# Cavia porcellus SDR39U1, Uncharacterized protein

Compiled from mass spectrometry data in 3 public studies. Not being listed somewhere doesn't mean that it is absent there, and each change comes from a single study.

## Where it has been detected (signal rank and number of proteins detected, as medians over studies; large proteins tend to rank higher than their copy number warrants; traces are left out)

- retina; rank 1800 of 6600 (1 study)
- cochlea; rank 890 of 1300 (1 study)
- choroid; rank 3400 of 6700 (1 study)

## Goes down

- left ventricle free wall of guinea pig hearts; aortic constriction plus isoproterenol heart failure vs sham control: 1.5x (n=4)